ybgS, Uncharacterized protein YbgS in Escherichia coli [P0AAV6]

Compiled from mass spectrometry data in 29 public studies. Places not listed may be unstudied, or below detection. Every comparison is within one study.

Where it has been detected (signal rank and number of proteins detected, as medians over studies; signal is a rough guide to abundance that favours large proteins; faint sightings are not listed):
* biofilm [no. 130 of 2100 (2 studies, 120 to 150)]
* cultured cells (Escherichia coli with Escherichia phage hildybeyeler) [no. 700 of 2400 (1 study)]
* cultured cells [no. 730 of 2000 (21 studies, middle half 520 to 1000)]

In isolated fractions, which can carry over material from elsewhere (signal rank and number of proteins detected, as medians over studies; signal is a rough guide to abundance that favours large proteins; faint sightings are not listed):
* cultured cells, soluble high molecular weight fraction [no. 280 of 1800 (1 study)]
* cultured cells, soluble fraction [no. 470 of 2100 (1 study)]

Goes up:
* Escherichia coli cells | pta mutant vs wild type | 4.5x (n=3)
* Escherichia coli BW25113 cultures carrying the pMW118 vector | ssrA deletion vs wild type, both with pMW118 vector | quantified only in ΔssrA (n=3)
* Escherichia coli K-12 cells | editing-deficient IleRS vs wild-type IleRS, both with clpB deletion and norvaline added | 2.4x (n=4)
* Escherichia coli K-12 cells | valine added vs no addition, editing-deficient IleRS with clpB deletion | 2x (n=4)
* Escherichia coli K-12 cells | norvaline added vs no addition, editing-deficient IleRS with clpB deletion | 2.8x (n=4)
* Escherichia coli K-12 cells | valine added vs no addition, editing-deficient IleRS | 2.3x (n=4)
* Escherichia coli K-12 cells | norvaline added vs no addition, editing-deficient IleRS | 3.6x (n=4)
* Escherichia coli K-12 DH5α cells grown in M9LB medium | early stationary phase vs exponential phase | 1.6x (n=3)
* Escherichia coli BW25113 cells grown anaerobically in LB with nitrate | 2,2'-dipyridyl (iron chelation) vs no chelator, in tusA deletion | 1.6x (n=3)
* engineered formatotrophic Escherichia coli K4 strains carrying the mevalonate pathway plasmid | K4M* strain vs K4e parental strain, during mevalonate production | 1.9x (n=4)
* engineered formatotrophic Escherichia coli K4 strains carrying the mevalonate pathway plasmid | evolved K4Me1 vs K4e parental strain, during mevalonate production | 1.9x (n=4)
* Escherichia coli BW25113 cells grown in M9 minimal medium | argR deletion vs wild type, both in glucose plus L-arginine | 1.8x (n=3)

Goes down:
* biofilms of Escherichia coli variant TMN_2 derived from strain Ec1655 vs biofilms of Escherichia coli strain Ec1655 | TMN-selected variant TMN_2 vs parental strain, both water controls | 3x (n=4)
* Escherichia coli K-12 MG1655 cells grown in MOPS glucose minimal medium | aerobic vs anaerobic growth, wild type | 2.3x (n=3)
* Escherichia coli BW25113 cells grown anaerobically in LB with nitrate | tusA deletion vs wild type | 2.8x (n=3)
* engineered formatotrophic Escherichia coli K4 strains carrying the mevalonate pathway plasmid | evolved K4Me2 vs K4e parental strain, during mevalonate production | 2.9x (n=4)